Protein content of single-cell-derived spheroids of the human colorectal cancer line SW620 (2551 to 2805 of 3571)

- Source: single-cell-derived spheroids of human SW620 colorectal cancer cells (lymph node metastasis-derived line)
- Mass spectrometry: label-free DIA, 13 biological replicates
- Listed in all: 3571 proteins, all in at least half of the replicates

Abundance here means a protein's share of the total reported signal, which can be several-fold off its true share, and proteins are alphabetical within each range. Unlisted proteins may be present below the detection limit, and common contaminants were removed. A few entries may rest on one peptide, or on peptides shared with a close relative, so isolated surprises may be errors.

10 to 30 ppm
Alanine--tRNA ligase, mitochondrial (AARS2) [Q5JTZ9]; ATP-binding cassette sub-family F member 3 (ABCF3) [Q9NUQ8]; Abl interactor 1 (ABI1) [Q8IZP0]; Beta-centractin (ACTR1B) [P42025]; Adipogenesis regulatory factor (ADIRF) [Q15847]; Type-1 angiotensin II receptor-associated protein (AGTRAP) [Q6RW13]; A-kinase anchor protein 8 (AKAP8) [O43823]; Delta-1-pyrroline-5-carboxylate dehydrogenase, mitochondrial (ALDH4A1) [P30038]; Methylmalonate-semialdehyde/malonate-semialdehyde dehydrogenase [acylating], mitochondrial (ALDH6A1) [Q02252].
Dolichyl-phosphate beta-glucosyltransferase (ALG5) [Q9Y673]; Anaphase-promoting complex subunit 1 (ANAPC1) [Q9H1A4]; Ankyrin repeat and SAM domain-containing protein 4B (ANKS4B) [Q8N8V4]; Annexin A6 (ANXA6) [P08133]; AP-1 complex subunit sigma-1A (AP1S1) [P61966]; DNA dC->dU-editing enzyme APOBEC-3B (APOBEC3B) [Q9UH17]; Brefeldin A-inhibited guanine nucleotide-exchange protein 2 (ARFGEF2) [Q9Y6D5]; AT-rich interactive domain-containing protein 1A (ARID1A) [O14497]; AT-rich interactive domain-containing protein 2 (ARID2) [Q68CP9].
ADP-ribosylation factor-like protein 1 (ARL1) [P40616]; Set1/Ash2 histone methyltransferase complex subunit ASH2 (ASH2L) [Q9UBL3]; ATPase family AAA domain-containing protein 3B (ATAD3B) [Q5T9A4]; Atlastin-3 (ATL3) [Q6DD88]; V-type proton ATPase subunit F (ATP6V1F) [Q16864]; ATP synthase mitochondrial F1 complex assembly factor 1 (ATPAF1) [Q5TC12]; Late secretory pathway protein AVL9 homolog (AVL9) [Q8NBF6]; Breast cancer anti-estrogen resistance protein 1 (BCAR1) [P56945]; BMP-2-inducible protein kinase (BMP2K) [Q9NSY1].
Vesicle transport protein SEC20 (BNIP1) [Q12981]; Calmodulin-regulated spectrin-associated protein 3 (CAMSAP3) [Q9P1Y5]; Coiled-coil domain-containing protein 50 (CCDC50) [Q8IVM0]; Sialomucin core protein 24 (CD164) [Q04900]; Cyclin-dependent kinase 9 (CDK9) [P50750]; Cell migration-inducing and hyaluronan-binding protein (CEMIP) [Q8WUJ3]; Ceramide transfer protein (CERT1) [Q9Y5P4]; Serine/threonine-protein kinase Chk1 (CHEK1) [O14757]; Calcium and integrin-binding protein 1 (CIB1) [Q99828].
Cytoskeleton-associated protein 4 (CKAP4) [Q07065]; Lipid scramblase CLPTM1L (CLPTM1L) [Q96KA5]; Cap-specific mRNA (nucleoside-2'-O-)-methyltransferase 1 (CMTR1) [Q8N1G2]; Protein canopy homolog 3 (CNPY3) [Q9BT09]; Procollagen galactosyltransferase 1 (COLGALT1) [Q8NBJ5]; COMM domain-containing protein 4 (COMMD4) [Q9H0A8]; Ubiquinone biosynthesis protein COQ9, mitochondrial (COQ9) [O75208]; Coronin-7 (CORO7) [P57737]; Cytochrome c oxidase subunit 6B1 (COX6B1) [P14854].
Cleavage and polyadenylation specificity factor subunit 1 (CPSF1) [Q10570]; RNA polymerase-associated protein CTR9 homolog (CTR9) [Q6PD62]; Cullin-5 (CUL5) [Q93034]; mRNA-decapping enzyme 1A (DCP1A) [Q9NPI6]; Dynactin subunit 3 (DCTN3) [O75935]; ATP-dependent RNA helicase DDX54 (DDX54) [Q8TDD1]; Deoxyhypusine synthase (DHPS) [P49366]; Pre-mRNA-splicing factor ATP-dependent RNA helicase PRP16 (DHX38) [Q92620]; Dimethyladenosine transferase (DIMT1) [Q9UNQ2].
DnaJ homolog subfamily C member 11 (DNAJC11) [Q9NVH1]; DnaJ homolog subfamily C member 3 (DNAJC3) [Q13217]; D-aminoacyl-tRNA deacylase 1 (DTD1) [Q8TEA8]; Translation initiation factor eIF2B subunit alpha (EIF2B1) [Q14232]; Translation initiation factor eIF2B subunit epsilon (EIF2B5) [Q13144]; Eukaryotic translation initiation factor 4 gamma 3 (EIF4G3) [O43432]; Endoplasmic reticulum membrane protein complex subunit 7 (EMC7) [Q9NPA0]; Endonuclease G, mitochondrial (ENDOG) [Q14249]; Beta-enolase (ENO3) [P13929].
Histone acetyltransferase p300 (EP300) [Q09472]; Bifunctional epoxide hydrolase 2 (EPHX2) [P34913]; Endoplasmic reticulum aminopeptidase 1 (ERAP1) [Q9NZ08]; ELKS/Rab6-interacting/CAST family member 1 (ERC1) [Q8IUD2]; Epithelial splicing regulatory protein 2 (ESRP2) [Q9H6T0]; Exocyst complex component 4 (EXOC4) [Q96A65]; Exosome complex component RRP46 (EXOSC5) [Q9NQT4]; Oxaloacetate tautomerase FAHD1, mitochondrial (FAHD1) [Q6P587]; Fas apoptotic inhibitory molecule 1 (FAIM) [Q9NVQ4].
Constitutive coactivator of PPAR-gamma-like protein 1 (FAM120A) [Q9NZB2]; Protein FAM98A (FAM98A) [Q8NCA5]; F-box only protein 7 (FBXO7) [Q9Y3I1]; Peptidyl-prolyl cis-trans isomerase FKBP8 (FKBP8) [Q14318]; Protein farnesyltransferase/geranylgeranyltransferase type-1 subunit alpha (FNTA) [P49354]; Forkhead box protein K1 (FOXK1) [P85037]; Forkhead box protein K2 (FOXK2) [Q01167]; RNA-binding protein FXR2 (FXR2) [P51116]; GA-binding protein alpha chain (GABPA) [Q06546].
Glutamyl-tRNA(Gln) amidotransferase subunit C, mitochondrial (GATC) [O43716]; Grancalcin (GCA) [P28676]; Gem-associated protein 4 (GEMIN4) [P57678]; ADP-ribosylation factor-binding protein GGA1 (GGA1) [Q9UJY5]; DNA replication complex GINS protein PSF3 (GINS3) [Q9BRX5]; Golgin subfamily A member 2 (GOLGA2) [Q08379]; Golgin subfamily B member 1 (GOLGB1) [Q14789]; Golgi-associated PDZ and coiled-coil motif-containing protein (GOPC) [Q9HD26]; G-patch domain and KOW motifs-containing protein (GPKOW) [Q92917].
GRIP1-associated protein 1 (GRIPAP1) [Q4V328]; Glycogen synthase kinase-3 beta (GSK3B) [P49841]; GTP-binding protein 1 (GTPBP1) [O00178]; Histone H1.0 (H1-0) [P07305]; E3 ubiquitin-protein ligase HECTD3 (HECTD3) [Q5T447]; 3-hydroxyisobutyrate dehydrogenase, mitochondrial (HIBADH) [P31937]; Hepatocyte nuclear factor 4-alpha (HNF4A) [P41235]; Heterogeneous nuclear ribonucleoprotein L-like (HNRNPLL) [Q8WVV9]; Heat shock factor-binding protein 1 (HSBP1) [O75506].
SOSS complex subunit C (INIP) [Q9NRY2]; Integrator complex subunit 14 (INTS14) [Q96SY0]; Pre-mRNA-splicing factor ISY1 homolog (ISY1) [Q9ULR0]; Lysine-specific demethylase 3B (KDM3B) [Q7LBC6]; Ragulator complex protein LAMTOR2 (LAMTOR2) [Q9Y2Q5]; Lysophosphatidylcholine acyltransferase 1 (LPCAT1) [Q8NF37]; Large subunit GTPase 1 homolog (LSG1) [Q9H089]; Cell growth-regulating nucleolar protein (LYAR) [Q9NX58]; Complex III assembly factor LYRM7 (LYRM7) [Q5U5X0].
Leucine zipper transcription factor-like protein 1 (LZTFL1) [Q9NQ48]; Microtubule-actin cross-linking factor 1, isoforms 1/2/3/4/5 (MACF1) [Q9UPN3]; m-AAA protease-interacting protein 1, mitochondrial (MAIP1) [Q8WWC4]; Ensconsin (MAP7) [Q14244]; Mini-chromosome maintenance complex-binding protein (MCMBP) [Q9BTE3]; Protein MEMO1 (MEMO1) [Q9Y316]; Protein AF1q (MLLT11) [Q13015]; Target of rapamycin complex subunit LST8 (MLST8) [Q9BVC4]; Protein MMP24OS (MMP24OS) [A0A0U1RRL7].
Molybdopterin synthase catalytic subunit (MOCS2) [O96007]; DNA-3-methyladenine glycosylase (MPG) [P29372]; Myelin protein zero-like protein 1 (MPZL1) [O95297]; Large ribosomal subunit protein uL1m (MRPL1) [Q9BYD6]; Large ribosomal subunit protein uL10m (MRPL10) [Q7Z7H8]; Large ribosomal subunit protein uL15m (MRPL15) [Q9P015]; Large ribosomal subunit protein uL29m (MRPL47) [Q9HD33]; Large ribosomal subunit protein bL9m (MRPL9) [Q9BYD2]; Small ribosomal subunit protein uS11m (MRPS11) [P82912].
Small ribosomal subunit protein mS26 (MRPS26) [Q9BYN8]; Large ribosomal subunit protein mL65 (MRPS30) [Q9NP92]; Small ribosomal subunit protein mS35 (MRPS35) [P82673]; Mesothelin (MSLN) [Q13421]; Metastasis-associated protein MTA1 (MTA1/MTA3) [Q13330]; Matrix-remodeling-associated protein 7 (MXRA7) [P84157]; Myosin light chain 6B (MYL6B) [P14649]; Unconventional myosin-Ic (MYO1C) [O00159]; N-acetyl-D-glucosamine kinase (NAGK) [Q9UJ70].
Nicotinate phosphoribosyltransferase (NAPRT) [Q6XQN6]; Nuclear cap-binding protein subunit 3 (NCBP3) [Q53F19]; NADH dehydrogenase [ubiquinone] iron-sulfur protein 4, mitochondrial (NDUFS4) [O43181]; Adaptin ear-binding coat-associated protein 2 (NECAP2) [Q9NVZ3]; Negative elongation factor E (NELFE) [P18615]; Neudesin (NENF) [Q9UMX5]; NHL repeat-containing protein 2 (NHLRC2) [Q8NBF2]; Nucleolar complex protein 2 homolog (NOC2L) [Q9Y3T9]; Cytosolic purine 5'-nucleotidase (NT5C2) [P49902].
Protein O-GlcNAcase (OGA) [O60502]; Poly(A) polymerase alpha (PAPOLA) [P51003]; Bifunctional 3'-phosphoadenosine 5'-phosphosulfate synthase 1 (PAPSS1) [O43252]; Poly(ADP-ribose) glycohydrolase (PARG) [Q86W56]; Propionyl-CoA carboxylase alpha chain, mitochondrial (PCCA) [P05165]; Propionyl-CoA carboxylase beta chain, mitochondrial (PCCB) [P05166]; PDZ domain-containing protein 11 (PDZD11) [Q5EBL8]; PHD finger protein 14 (PHF14) [O94880]; GPI-anchor transamidase (PIGK) [Q92643].
DNA polymerase epsilon subunit 4 (POLE4) [Q9NR33]; Serine/threonine-protein phosphatase 4 regulatory subunit 1 (PPP4R1) [Q8TF05]; Peptidylprolyl isomerase domain and WD repeat-containing protein 1 (PPWD1) [Q96BP3]; Interferon-inducible double-stranded RNA-dependent protein kinase activator A (PRKRA) [O75569]; Mitochondrial ribonuclease P catalytic subunit (PRORP) [O15091]; Serine/threonine-protein kinase PRP4 homolog (PRP4K) [Q13523]; Pre-mRNA-splicing factor 38A (PRPF38A) [Q8NAV1]; Proteasome subunit beta type-8 (PSMB8) [P28062]; Proteasome assembly chaperone 4 (PSMG4) [Q5JS54].
Pseudouridylate synthase 7 homolog (PUS7) [Q96PZ0]; Glutamyl-tRNA(Gln) amidotransferase subunit A, mitochondrial (QRSL1) [Q9H0R6]; Rab11 family-interacting protein 1 (RAB11FIP1) [Q6WKZ4]; Ras-related protein Rab-21 (RAB21) [Q9UL25]; Rab3 GTPase-activating protein catalytic subunit (RAB3GAP1) [Q15042]; Rab3 GTPase-activating protein non-catalytic subunit (RAB3GAP2) [Q9H2M9]; Ras-related protein Rab-5B (RAB5B) [P61020]; Ras-related protein Rab-6C (RAB6C) [Q9H0N0]; Geranylgeranyl transferase type-2 subunit alpha (RABGGTA) [Q92696].
RNA 3'-terminal phosphate cyclase-like protein (RCL1) [Q9Y2P8]; Replication factor C subunit 1 (RFC1) [P35251]; Replication factor C subunit 3 (RFC3) [P40938]; Mitochondrial Rho GTPase 2 (RHOT2) [Q8IXI1]; Telomere-associated protein RIF1 (RIF1) [Q5UIP0]; RAB7A-interacting MON1-CCZ1 complex subunit 1 (RIMOC1) [A6NDU8]; E3 ubiquitin-protein ligase BRE1A (RNF20) [Q5VTR2]; Rho-associated protein kinase 2 (ROCK2) [O75116]; Ribosomal protein uL30-like (RPL7L1) [Q6DKI1].
Ribonuclease P protein subunit p30 (RPP30) [P78346]; Ribosomal protein S6 kinase alpha-1 (RPS6KA1) [Q15418]; Ribosomal RNA processing protein 1 homolog A (RRP1) [P56182]; Ribosomal RNA-processing protein 8 (RRP8) [O43159]; Ribosome biogenesis regulatory protein homolog (RRS1) [Q15050]; Rhotekin (RTKN) [Q9BST9]; RWD domain-containing protein 1 (RWDD1) [Q9H446]; Phosphatidylinositol-3-phosphatase SAC1 (SACM1L) [Q9NTJ5]; Small COPII coat GTPase SAR1B (SAR1B) [Q9Y6B6].
Protein transport protein Sec16A (SEC16A) [O15027]; Translocation protein SEC63 homolog (SEC63) [Q9UGP8]; Selenoprotein S (SELENOS) [Q9BQE4]; NAD-dependent protein deacylase sirtuin-5, mitochondrial (SIRT5) [Q9NXA8]; Superkiller complex protein 2 (SKIC2) [Q15477]; SLC35A4 upstream open reading frame protein (SLC35A4) [L0R6Q1]; STE20-like serine/threonine-protein kinase (SLK) [Q9H2G2]; SAFB-like transcription modulator (SLTM) [Q9NWH9]; Mothers against decapentaplegic homolog 3 (SMAD3) [P84022].
Survival of motor neuron-related-splicing factor 30 (SMNDC1) [O75940]; Sphingomyelin phosphodiesterase 4 (SMPD4) [Q9NXE4]; Beta-1-syntrophin (SNTB1) [Q13884]; Sorting nexin-27 (SNX27) [Q96L92]; Sorbin and SH3 domain-containing protein 2 (SORBS2) [O94875]; Kunitz-type protease inhibitor 1 (SPINT1) [O43278]; Spectrin beta chain, non-erythrocytic 2 (SPTBN2) [O15020]; Serine/arginine repetitive matrix protein 1 (SRRM1) [Q8IYB3]; Sulfiredoxin-1 (SRXN1) [Q9BYN0].
STING ER exit protein (STEEP1) [Q9H5V9]; Syntaxin-3 (STX3) [Q13277]; Syntaxin-binding protein 1 (STXBP1) [P61764]; Sulfotransferase 1A1 (SULT1A1) [P50225]; Small ubiquitin-related modifier 3 (SUMO3) [P55854]; Deoxyribonuclease TATDN1 (TATDN1) [Q6P1N9]; TBC1 domain family member 5 (TBC1D5) [Q92609]; TRPM8 channel-associated factor 1 (TCAF1) [Q9Y4C2]; Transcription factor Dp-1 (TFDP1) [Q14186].
Transforming growth factor-beta-induced protein ig-h3 (TGFBI) [Q15582]; Probable tRNA(His) guanylyltransferase (THG1L) [Q9NWX6]; Cytotoxic granule associated RNA binding protein TIA1 (TIA1) [P31483]; Transmembrane emp24 domain-containing protein 9 (TMED9) [Q9BVK6]; Transmembrane protein 163 (TMEM163) [Q8TC26]; Transmembrane protein 43 (TMEM43) [Q9BTV4]; Transmembrane protein 87A (TMEM87A) [Q8NBN3]; Target of Myb1 membrane trafficking protein (TOM1) [O60784]; Tropomyosin beta chain (TPM2) [P07951].
CCA tRNA nucleotidyltransferase 1, mitochondrial (TRNT1) [Q96Q11]; U5 small nuclear ribonucleoprotein TSSC4 (TSSC4) [Q9Y5U2]; TELO2-interacting protein 1 homolog (TTI1) [O43156]; Protein tweety homolog 3 (TTYH3) [Q9C0H2]; Gamma-tubulin complex component 3 (TUBGCP3) [Q96CW5]; Thioredoxin-like protein 4A (TXNL4A) [P83876]; Ubiquitin domain-containing protein UBFD1 (UBFD1) [O14562]; UBX domain-containing protein 4 (UBXN4) [Q92575]; Regulator of nonsense transcripts 3B (UPF3B) [Q9BZI7].
Cytochrome b-c1 complex subunit 6, mitochondrial (UQCRH) [P07919]; Ubiquitin carboxyl-terminal hydrolase 15 (USP15) [Q9Y4E8]; Vesicle-associated membrane protein 3 (VAMP3) [Q15836]; Vacuolar protein sorting-associated protein 37B (VPS37B) [Q9H9H4]; Vesicle transport through interaction with t-SNAREs homolog 1B (VTI1B) [Q9UEU0]; Wings apart-like protein homolog (WAPL) [Q7Z5K2]; Actin-binding protein WASF2 (WASF2) [Q9Y6W5]; tRNA (guanine-N(7)-)-methyltransferase non-catalytic subunit WDR4 (WDR4) [P57081]; WD repeat-containing protein 44 (WDR44) [Q5JSH3].
WD repeat-containing protein 82 (WDR82) [Q6UXN9]; Telomerase Cajal body protein 1 (WRAP53) [Q9BUR4]; Exportin-7 (XPO7) [Q9UIA9]; Protein YIPF5 (YIPF5) [Q969M3]; YTH domain-containing protein 1 (YTHDC1) [Q96MU7]; Zinc finger CCCH domain-containing protein 11A (ZC3H11A) [O75152]; Zinc finger CCCH domain-containing protein 4 (ZC3H4) [Q9UPT8]; Zinc finger CCHC domain-containing protein 3 (ZCCHC3) [Q9NUD5]; Cytoplasmic 60S subunit biogenesis factor ZNF622 (ZNF622) [Q969S3].
Zinc-regulated GTPase metalloprotein activator 1F (ZNG1F/ZNG1C/ZNG1E/…) [Q4V339]; Zinc finger Ran-binding domain-containing protein 2 (ZRANB2) [O95218]; Centromere/kinetochore protein zw10 homolog (ZW10) [O43264].